SPT5 Transcription elongation factor SPT5, Saccharomyces cerevisiae [P27692]

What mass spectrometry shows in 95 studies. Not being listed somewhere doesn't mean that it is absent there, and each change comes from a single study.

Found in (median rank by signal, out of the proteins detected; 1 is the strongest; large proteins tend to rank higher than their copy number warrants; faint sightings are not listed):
cultured cells  rank 680 of 3000 (85 studies, middle half 480 to 890)
meiotic cells  rank 910 of 2600 (1 study)
colonies  rank 1100 of 2500 (1 study)

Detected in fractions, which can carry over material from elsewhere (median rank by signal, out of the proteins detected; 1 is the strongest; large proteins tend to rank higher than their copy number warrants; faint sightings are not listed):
cultured cells, crude membranes  rank 97 of 3500 (1 study)
cultured cells, chromatin  rank 110 of 4300 (2 studies, 100 to 120)
cultured cells, pellet fraction (high molecular weight complexes)  rank 230 of 830 (1 study)
cultured cells, 78,000 g pellet  rank 440 of 2800 (1 study)
cultured cells, ER membranes, Rtn1 immunoisolation  rank 460 of 2300 (1 study)
cultured cells, carbonate-washed membranes  rank 530 of 2900 (1 study)
cultured cells, ER membranes, Elo3 immunoisolation  rank 460 of 2100 (1 study)
cultured cells, insoluble fraction  rank 580 of 3000 (2 studies, 490 to 660)
cultured cells, soluble fraction  rank 570 of 2700 (3 studies, 450 to 610)
cultured cells, 24,000 g pellet  rank 800 of 3400 (1 study)
cultured cells, nucleus  rank 800 of 3400 (1 study)
cultured cells, cytosol  rank 760 of 2600 (1 study)
cultured cells, 1,000 g pellet  rank 1000 of 3900 (1 study)

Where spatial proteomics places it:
nucleus  yeast cells

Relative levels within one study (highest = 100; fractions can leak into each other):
fractions of cultured cells: crude membranes 100, whole 75, carbonate-washed membranes 33, ER membranes, Rtn1 immunoisolation 17
fractions of cultured cells: 78,000 g pellet 100, 1,000 g pellet 68, cytosol 61, 24,000 g pellet 58, down to 12,000 g pellet 40

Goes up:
Saccharomyces cerevisiae chemostat cultures at dilution rate 0.2 per hour; nitrogen limitation (C/N 30) vs carbon limitation: 1.5x (n=2)
Saccharomyces cerevisiae chemostat cultures at dilution rate 0.2 per hour; nitrogen limitation (C/N 50) vs carbon limitation: 1.7x (n=2)

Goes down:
chromatin fraction of alpha-factor G1-arrested Saccharomyces cerevisiae cells; Zeocin vs untreated, in wild-type cells: 1.9x (n=3)

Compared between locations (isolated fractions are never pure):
high-speed sedimentation fractions of cross-linked lysate of Saccharomyces cerevisiae cells expressing Myc-tagged Tpk3; pellet vs supernatant fraction, unstressed: 2x higher (n=3)
Saccharomyces cerevisiae cells expressing Elo3 bait grown in SCD complete medium; Elo3-isolated ER membranes vs whole cell lysate: 1.7x lower (n=3)
Saccharomyces cerevisiae cells expressing Rtn1 bait grown in SCD complete medium; Rtn1-isolated ER membranes vs whole cell lysate: 1.7x lower (n=3)

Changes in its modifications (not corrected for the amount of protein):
S1009 phosphorylation (P27692): Saccharomyces cerevisiae BY4741 cells; starvation vs exponential growth: 2.8x lower (n=2)
S1032 phosphorylation (P27692): Saccharomyces cerevisiae BY4741 cells; starvation vs exponential growth: 5.1x lower (n=2)
S1043 phosphorylation (P27692): Saccharomyces cerevisiae cells grown in SD medium; heat shock vs exponential growth, both untreated: quantified only in heat shock untreated (n=3)
S1058 phosphorylation (P27692): Saccharomyces cerevisiae BY4741 cells; starvation vs exponential growth: 1.5x higher (n=2)
S219 phosphorylation (P27692): Saccharomyces cerevisiae cells grown in SD medium; heat shock vs exponential growth, both untreated: 4.6x higher (n=3)
S36 phosphorylation (P27692): Saccharomyces cerevisiae cells grown in SD medium; heat shock vs exponential growth, both untreated: 2x higher (n=3)
S57 phosphorylation (P27692): Saccharomyces cerevisiae cells grown in SD medium; PKA inhibitor vs untreated, in exponential growth: 3.1x higher (n=3)
S57 phosphorylation (P27692): Saccharomyces cerevisiae cells grown in SD medium; 8 days of starvation vs exponential growth, both untreated: 2.6x higher (n=3)
S793 phosphorylation (P27692): Saccharomyces cerevisiae wild-type cells grown in synthetic dextrose complete medium; nitrogen starvation vs exponential growth, wild type: 1.6x lower (n=6)
S809 phosphorylation (P27692): Saccharomyces cerevisiae wild-type cells grown in synthetic dextrose complete medium; nitrogen starvation vs exponential growth, wild type: 1.5x lower (n=6)
S879 phosphorylation (P27692): Saccharomyces cerevisiae wild-type cells grown in synthetic dextrose complete medium; nitrogen starvation vs exponential growth, wild type: 1.6x lower (n=6)